Title: gspF, General secretion pathway protein F, Cupriavidus necator

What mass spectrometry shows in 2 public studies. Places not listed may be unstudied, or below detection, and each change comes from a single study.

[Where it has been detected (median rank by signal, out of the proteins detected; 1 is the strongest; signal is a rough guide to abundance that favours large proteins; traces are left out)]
cultured cells — #2600 of 4100 (1 study)

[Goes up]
5% CO2 vs 0.05% CO2 — Cupriavidus necator H16 strain 2071 autotrophic cultures — 4.6× (n=3)

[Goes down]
dilution rate 0.25 per h vs 0.05 per h, both fructose-limited — Cupriavidus necator H16 cells from substrate-limited chemostats — 18× (n=4)